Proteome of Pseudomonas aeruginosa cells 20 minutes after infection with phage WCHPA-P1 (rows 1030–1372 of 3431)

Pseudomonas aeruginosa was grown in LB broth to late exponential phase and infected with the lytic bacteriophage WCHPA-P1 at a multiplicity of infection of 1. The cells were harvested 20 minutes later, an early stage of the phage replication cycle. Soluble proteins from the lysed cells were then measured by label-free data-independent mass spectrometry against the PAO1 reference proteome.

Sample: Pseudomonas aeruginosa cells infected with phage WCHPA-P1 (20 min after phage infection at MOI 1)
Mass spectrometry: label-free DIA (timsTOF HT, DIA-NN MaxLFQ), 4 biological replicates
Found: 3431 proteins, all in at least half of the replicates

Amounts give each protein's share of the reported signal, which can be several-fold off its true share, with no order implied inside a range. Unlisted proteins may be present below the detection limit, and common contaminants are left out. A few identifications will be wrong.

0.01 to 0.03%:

| symbol | description |
| --- | --- |
| 287.24866.peg.28 |  |
| ahpF | Alkyl hydroperoxide reductase subunit F |
| amgS | histidine kinase |
| apaH | Bis(5'-nucleosyl)-tetraphosphatase, symmetrical |
| apt | Adenine phosphoribosyltransferase |
| aroB | 3-dehydroquinate synthase |
| aroK | Shikimate kinase |
| astA | Arginine N-succinyltransferase subunit alpha |
| bioF | 8-amino-7-oxononanoate synthase |
| birA | Bifunctional ligase/repressor BirA |
| bkdB | Lipoamide acyltransferase component of branched-chain alpha-keto acid dehydrogenase complex |
| bkdR | Bkd operon transcriptional regulator |
| cca | Multifunctional CCA protein |
| clpP1 | ATP-dependent Clp protease proteolytic subunit 1 |
| cmoM | tRNA 5-carboxymethoxyuridine methyltransferase |
| coaC | Coenzyme A biosynthesis bifunctional protein CoaBC |
| coaD | Phosphopantetheine adenylyltransferase |
| cobC | Threonine-phosphate decarboxylase |
| cobH | Precorrin-8X methylmutase |
| copR | Two-component response regulator, CopR |
| cti | Cis/trans isomerase |
| cysA | Sulfate/thiosulfate import ATP-binding protein CysA |
| dapA | 4-hydroxy-tetrahydrodipicolinate synthase |
| dapF | Diaminopimelate epimerase |
| dauA | FAD-dependent catabolic D-arginine dehydrogenase DauA |
| dbpA | RNA helicase DbpA |
| dctP | C4-dicarboxylate-binding periplasmic protein DctP |
| ddlA | D-alanine--D-alanine ligase A |
| dgt | Probable deoxyguanosinetriphosphate triphosphohydrolase |
| dinG | ATP-dependent DNA helicase DinG |
| dnr | Transcriptional regulator Dnr |
| dsbD1 | Thiol:disulfide interchange protein DsbD 1 |
| eco | Ecotin |
| fdhE | Protein FdhE homolog |
| ffh | Signal recognition particle protein |
| fleR | Response regulator protein FleR |
| fliM | Flagellar motor switch protein FliM |
| fliO | Flagellar protein FliO |
| folP | Dihydropteroate synthase |
| ftsE | Cell division ATP-binding protein FtsE |
| glnE | Bifunctional glutamine synthetase adenylyltransferase/adenylyl-removing enzyme |
| gltB | Glutamate synthase large chain |
| gltD | Glutamate synthase small chain |
| gmk | Guanylate kinase |
| greA | Transcription elongation factor GreA |
| hemH | Ferrochelatase |
| hexR | HTH-type transcriptional regulator HexR |
| hisB | Imidazoleglycerol-phosphate dehydratase |
| hitA | Ferric iron-binding periplasmic protein HitA |
| kynA | Tryptophan 2,3-dioxygenase |
| lexA | LexA repressor |
| liuA | Isovaleryl-CoA dehydrogenase, mitochondrial |
| metY | Homocysteine synthase |
| mgtE | Magnesium transporter MgtE |
| migA | Alpha-1,6-rhamnosyltransferase MigA |
| minC | Probable septum site-determining protein MinC |
| mltG | Endolytic murein transglycosylase |
| moaB2 | Molybdenum cofactor biosynthesis protein B |
| motA | Chemotaxis protein MotA |
| mucB | Sigma factor AlgU regulatory protein MucB |
| murG | UDP-N-acetylglucosamine--N-acetylmuramyl-(pentapeptide) pyrophosphoryl-undecaprenol N-acetylglucosamine transferase |
| mutM | Formamidopyrimidine-DNA glycosylase |
| mvaT | MvaT |
| nadA | Quinolinate synthase |
| nagZ | Beta-hexosaminidase |
| nalD | NalD |
| nfxB | HTH-type transcriptional regulator NfxB |
| nhaP2 | K(+)/H(+) antiporter NhaP2 |
| nirJ | Heme d1 biosynthesis protein NirJ |
| nirN | Dihydro-heme d1 dehydrogenase |
| nnrD | Bifunctional NAD(P)H-hydrate repair enzyme |
| nrdR | Transcriptional repressor NrdR |
| nuoB | NADH-quinone oxidoreductase subunit B |
| oxyR | OxyR |
| PA0055 | DUF1993 domain-containing protein |
| PA0063 | Aminopeptidase |
| PA0157 | Probable Resistance-Nodulation-Cell Division (RND) efflux membrane fusion protein |
| PA0158 | Probable Resistance-Nodulation-Cell Division (RND) efflux transporter |
| PA0167 | Probable transcriptional regulator |
| PA0307 | DUF6436 domain-containing protein |
| PA0344 | G domain-containing protein |
| PA0345 | DUF2868 domain-containing protein |
| PA0364 | Probable oxidoreductase |
| PA0370 | Ribosomal RNA small subunit methyltransferase D |
| PA0495 | Carboxyltransferase domain-containing protein |
| PA0525 | Uncharacterized protein PA0525 |
| PA0534 | FAD dependent oxidoreductase domain-containing protein |
| PA0559 | BaiN-like insert domain-containing protein |
| PA0620 | Probable bacteriophage protein |
| PA0660 | Nitronate monooxygenase domain-containing protein |
| PA0735 | DUF4824 family protein |
| PA0747 | Probable aldehyde dehydrogenase |
| PA0759 | Folate-binding protein |
| PA0834 | Phospholipid/glycerol acyltransferase domain-containing protein |
| PA0920 | Phosphatidylglycerol lysyltransferase |
| PA0955 | Lipoprotein |
| PA1011 | Outer membrane protein assembly factor BamC |
| PA1027 | aldehyde dehydrogenase (NAD(+)) |
| PA1029 | Antitoxin Xre/MbcA/ParS-like toxin-binding domain-containing protein |
| PA1043 | Collagen-like protein |
| PA1051 | Probable transporter |
| PA1057 | Na+/H+ antiporter subunit E |
| PA1064 | Lipoprotein |
| PA1127 | Probable oxidoreductase |
| PA1336 | histidine kinase |
| PA1416 | FAD-binding PCMH-type domain-containing protein |
| PA1429 | Probable cation-transporting P-type ATPase |
| PA1436 | Probable Resistance-Nodulation-Cell Division (RND) efflux transporter |
| PA1549 | Probable cation-transporting P-type ATPase |
| PA1565 | Probable oxidoreductase |
| PA1601 | Probable aldehyde dehydrogenase |
| PA1652 | Transmembrane protein |
| PA1654 | Probable aminotransferase |
| PA1677 | Isochorismatase-like domain-containing protein |
| PA1741 | GST N-terminal domain-containing protein |
| PA1748 | Probable enoyl-CoA hydratase/isomerase |
| PA1807 | Probable ATP-binding component of ABC transporter |
| PA1808 | Probable permease of ABC transporter |
| PA1809 | Probable permease of ABC transporter |
| PA1840 | DUF1883 domain-containing protein |
| PA1890 | Probable glutathione S-transferase |
| PA1941 | Cytochrome c domain-containing protein |
| PA2020 | Probable transcriptional regulator |
| PA2378 | Probable aldehyde dehydrogenase |
| PA2453 | Lipoprotein YgdI/YgdR-like SH3-like domain-containing protein |
| PA2528 | Probable Resistance-Nodulation-Cell Division (RND) efflux membrane fusion protein |
| PA2541 | Probable CDP-alcohol phosphatidyltransferase |
| PA2705 | VWA domain-containing protein |
| PA2797 | STAS domain-containing protein |
| PA2831 | Peptidase M14 carboxypeptidase A domain-containing protein |
| PA2900 | Probable outer membrane protein |
| PA2957 | Probable transcriptional regulator |
| PA2990 | Probable phosphodiesterase |
| PA3040 | DUF883 domain-containing protein |
| PA3042 | Uncharacterized protein |
| PA3052 | Uncharacterized protein |
| PA3084 | DUF2797 domain-containing protein |
| PA3093 | CN hydrolase domain-containing protein |
| PA3173 | Probable short-chain dehydrogenase |
| PA3228 | Probable ATP-binding/permease fusion ABC transporter |
| PA3301 | Serine aminopeptidase S33 domain-containing protein |
| PA3455 | Polyphosphate:AMP phosphotransferase |
| PA3481 | Iron-sulfur cluster carrier protein |
| PA3611 | Secreted protein |
| PA3659 | Probable aminotransferase |
| PA3674 | Lipoprotein |
| PA3690 | Probable metal-transporting P-type ATPase |
| PA3697 | Flavohemoglobin expression-modulating QEGLA motif protein |
| PA3699 | Probable transcriptional regulator |
| PA3795 | Probable oxidoreductase |
| PA3798 | Probable aminotransferase |
| PA3801 | Ancillary SecYEG translocon subunit |
| PA3819 | Glycine zipper 2TM domain-containing protein |
| PA3839 | Probable sodium:sulfate symporter |
| PA3882 | Methyltransferase type 11 domain-containing protein |
| PA3919 | PIN domain-containing protein |
| PA3924 | Probable medium-chain acyl-CoA ligase |
| PA3925 | Probable acyl-CoA thiolase |
| PA3933 | Probable choline transporter |
| PA3983 | Magnesium and cobalt efflux protein CorC |
| PA4046 | MFS transporter |
| PA4068 | Probable epimerase |
| PA4069 | dTDP-4-dehydrorhamnose reductase |
| PA4162 | Probable short-chain dehydrogenase |
| PA4163 | Amidase domain-containing protein |
| PA4179 | Probable porin |
| PA4372 | Imelysin-like domain-containing protein |
| PA4463 | Ribosome hibernation promoting factor |
| PA4543 | Purine nucleoside phosphorylase PA4543 |
| PA4571 | Probable cytochrome c |
| PA4618 | XdhC family protein |
| PA4645 | Probable purine/pyrimidine phosphoribosyl transferase |
| PA4656 | TIGR01777 family protein |
| PA4667 | TPR repeat-containing protein PA4667 |
| PA4689 | Mce/MlaD domain-containing protein |
| PA4699 | Uncharacterized protein |
| PA4873 | Probable heat-shock protein |
| PA4966 | Phytase-like domain-containing protein |
| PA4974 | Probable outer membrane protein |
| PA4998 | Toluene tolerance protein |
| PA5001 | Spore protein YkvP/CgeB glycosyl transferase-like domain-containing protein |
| PA5002 | Uncharacterized protein |
| PA5006 | Serine/threonine protein kinase |
| PA5022 | Mechanosensitive channel MscK |
| PA5047 | Peptidase M48 domain-containing protein |
| PA5133 | Peptidase M23 domain-containing protein |
| PA5136 | Exo-alpha-sialidase |
| PA5190 | Probable nitroreductase |
| PA5208 | TIGR00153 family protein |
| PA5347 | Helicase |
| PA5376 | Probable ATP-binding component of ABC transporter |
| PA5441 | Outer membrane assembly lipoprotein YfiO |
| PA5475 | Acetyltransferase PA5475 |
| PA5484 | histidine kinase |
| PA5507 | Isochorismatase-like domain-containing protein |
| pagL | Lipid A deacylase PagL |
| pbpG | D-alanyl-D-alanine endopeptidase |
| phhB | Pterin-4-alpha-carbinolamine dehydratase |
| phoU | Phosphate-specific transport system accessory protein PhoU homolog |
| pncB2 | Nicotinate phosphoribosyltransferase 2 |
| potA2 | Spermidine/putrescine import ATP-binding protein PotA 2 |
| potD | Putrescine/cadaverine-binding protein |
| ppiB | Peptidyl-prolyl cis-trans isomerase |
| pqsH | 2-heptyl-3-hydroxy-4(1H)-quinolone synthase |
| prfB | Peptide chain release factor 2 |
| prmB | Ribosomal protein uL3 glutamine methyltransferase |
| pstC | Membrane protein component of ABC phosphate transporter |
| pstS | Phosphate-binding protein PstS |
| rbsR | Ribose operon repressor RbsR |
| recC | RecBCD enzyme subunit RecC |
| retS | histidine kinase |
| rlmM | Ribosomal RNA large subunit methyltransferase M |
| rlmN | Dual-specificity RNA methyltransferase RlmN |
| rnd | Ribonuclease D |
| roxS | histidine kinase |
| rpmG | Large ribosomal subunit protein bL33 |
| rsgA | Small ribosomal subunit biogenesis GTPase RsgA |
| ruvB | Holliday junction branch migration complex subunit RuvB |
| sbcB | Exodeoxyribonuclease I |
| secB | Protein-export protein SecB |
| selA | L-seryl-tRNA(Sec) selenium transferase |
| serS | Serine--tRNA ligase |
| smpB | SsrA-binding protein |
| sodB | Superoxide dismutase [Fe] |
| soxR | Redox-sensitive transcriptional activator SoxR |
| spdH | Spermidine dehydrogenase, SpdH |
| speE1 | Polyamine aminopropyltransferase 1 |
| spuB | Probable glutamine synthetase |
| spuI | Probable glutamine synthetase |
| tadA | tRNA-specific adenosine deaminase |
| tpx | Thiol peroxidase |
| truA | tRNA pseudouridine synthase A |
| truD | tRNA pseudouridine synthase D |
| tsaD | tRNA N6-adenosine threonylcarbamoyltransferase |
| tssM1 | Type VI secretion system component TssM1 |
| ubiA | 4-hydroxybenzoate octaprenyltransferase |
| ubiH | UbiH protein |
| ureC | Urease subunit alpha |
| uvrB | UvrABC system protein B |
| waaA | 3-deoxy-D-manno-octulosonic acid transferase |
| waaF | lipopolysaccharide heptosyltransferase II |
| wspB | CheW-like domain-containing protein |
| wspE | histidine kinase |
| xerD | Tyrosine recombinase XerD |
| yfiB | Outer-membrane lipoprotein YfiB |

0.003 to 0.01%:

| gene | protein name |
| --- | --- |
| ambB | AMB antimetabolite synthetase AmbB |
| ambC | AmbC |
| argC | N-acetyl-gamma-glutamyl-phosphate reductase |
| aruH | Arginine--pyruvate transaminase AruH |
| aspP | ADP-ribose pyrophosphatase |
| atuR | Repressor of atu genes |
| bdhA | 3-hydroxybutyrate dehydrogenase |
| bfiS | histidine kinase |
| bphP | Bacteriophytochrome |
| braC | Leucine-, isoleucine-, valine-, threonine-, and alanine-binding protein |
| ccoO2 | Cytochrome c oxidase, cbb3-type, CcoO subunit |
| cobN | Aerobic cobaltochelatase subunit CobN |
| cynR | Transcriptional regulator CynR |
| dgt2 | Deoxyguanosinetriphosphate triphosphohydrolase-like protein |
| dxr | 1-deoxy-D-xylulose 5-phosphate reductoisomerase |
| fliI | Flagellum-specific ATP synthase |
| ftnA | Bacterial ferritin |
| ftsQ | Cell division protein FtsQ |
| gltP | Probable proton/glutamate-aspartate symporter |
| gmd | GDP-mannose 4,6-dehydratase |
| hisZ | ATP phosphoribosyltransferase regulatory subunit |
| holA | DNA polymerase III subunit delta |
| hslO | 33 kDa chaperonin |
| inaA | InaA protein |
| ispH | 4-hydroxy-3-methylbut-2-enyl diphosphate reductase |
| liuB | Methylcrotonyl-CoA carboxylase, beta-subunit |
| moeB | Molybdopterin biosynthesis MoeB protein |
| morB | Morphinone reductase |
| mtnD | Acireductone dioxygenase |
| narK1 | Nitrite extrusion protein 1 |
| PA0034 | Putative transcriptional regulator |
| PA0068 | YheV family metal-binding protein |
| PA0071 | Sulfatase-modifying factor enzyme domain-containing protein |
| PA0128 | Alkylphosphonate utilization protein |
| PA0285 | EAL domain-containing protein |
| PA0372 | Probable zinc protease |
| PA0736 | DUF2157 domain-containing protein |
| PA0853 | Probable oxidoreductase |
| PA1059 | Na+/H+ antiporter subunit G |
| PA1291 | AB hydrolase-1 domain-containing protein |
| PA1304 | Probable oligopeptidase |
| PA1437 | Probable two-component response regulator |
| PA1648 | Probable oxidoreductase |
| PA1737 | Probable 3-hydroxyacyl-CoA dehydrogenase |
| PA1817 | SnoaL-like domain-containing protein |
| PA1859 | Probable transcriptional regulator |
| PA1926 | YcaO domain-containing protein |
| PA2029 | Helix-turn-helix domain-containing protein |
| PA2330 | Acyl-CoA dehydrogenase/oxidase N-terminal domain-containing protein |
| PA2553 | Probable acyl-CoA thiolase |
| PA2609 | Glycosyl transferase family 3 N-terminal domain-containing protein |
| PA2691 | FAD/NAD(P)-binding domain-containing protein |
| PA2753 | Acetyl-CoA carboxylase alpha subunit |
| PA2836 | Probable secretion protein |
| PA3020 | Probable soluble lytic transglycosylase |
| PA3128 | Probable short-chain dehydrogenase |
| PA3238 | Uncharacterized protein |
| PA3267 | Phospholipid/glycerol acyltransferase domain-containing protein |
| PA3270 | N-acetyltransferase domain-containing protein |
| PA3285 | Probable sigma-70 factor, ECF subfamily |
| PA3695 | Serine aminopeptidase S33 domain-containing protein |
| PA3716 | WG repeat-containing protein |
| PA3838 | Probable ATP-binding component of ABC transporter |
| PA3883 | Probable short-chain dehydrogenase |
| PA3934 | Oligopeptide transporter, OPT family |
| PA3972 | Probable acyl-CoA dehydrogenase |
| PA3995 | Probable transcriptional regulator |
| PA4348 | Metallo-beta-lactamase domain-containing protein |
| PA4358 | Ferrous iron transport protein B |
| PA4476 | TIGR02099 family protein |
| PA4736 | DUF2845 domain-containing protein |
| PA4882 | Oxidoreductase molybdopterin-binding domain-containing protein |
| PA4887 | Probable major facilitator superfamily (MFS) transporter |
| PA5007 | Lipopolysaccharide kinase |
| PA5152 | Probable ATP-binding component of ABC transporter |
| PA5330 | DUF4124 domain-containing protein |
| PA5362 | HlyC/CorC family transporter |
| PA5378 | ABC-type glycine betaine transport system substrate-binding domain-containing protein |
| PA5508 | Probable glutamine synthetase |
| PA5523 | Glutamate-1-semialdehyde 2,1-aminomutase |
| pcnB | Poly(A) polymerase I |
| pdxH | Pyridoxine/pyridoxamine 5'-phosphate oxidase |
| pilC | Type IV pilus assembly protein PilC |
| pilE | Type IV pilus non-core minor pilin PilE |
| pmpM | Multidrug resistance protein PmpM |
| pntB | NAD(P) transhydrogenase subunit beta |
| ppkA | non-specific serine/threonine protein kinase |
| pqsC | 2-heptyl-4(1H)-quinolone synthase subunit PqsC |
| pslH | PslH |
| recJ | Single-stranded-DNA-specific exonuclease RecJ |
| rhlR | HTH-type quorum-sensing regulator RhlR |
| rnpA | Ribonuclease P protein component |
| sbp | Sulfate-binding protein |
| senC | SenC |
| tonB | Protein TonB |
| trpA | Tryptophan synthase alpha chain |
| vgrG1a | Type VI secretion system spike protein VgrG1a |
| waaP | Lipopolysaccharide core heptose(I) kinase WaaP |